## M0YC48 – TIP120 domain-containing protein in Hordeum vulgare

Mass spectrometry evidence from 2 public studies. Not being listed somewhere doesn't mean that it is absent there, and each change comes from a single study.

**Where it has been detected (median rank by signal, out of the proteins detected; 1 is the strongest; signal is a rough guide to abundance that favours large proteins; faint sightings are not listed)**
* root [no. 930 of 1900 (1 study)]
* root tip [no. 1400 of 3900 (1 study)]
* shoot [no. 1200 of 1800 (1 study)]

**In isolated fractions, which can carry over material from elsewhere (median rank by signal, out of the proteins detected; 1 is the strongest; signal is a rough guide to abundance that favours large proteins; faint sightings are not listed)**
* root tip, chromosome-depleted fraction [no. 890 of 4200 (1 study)]
* root tip, chromosomes [no. 900 of 3400 (1 study)]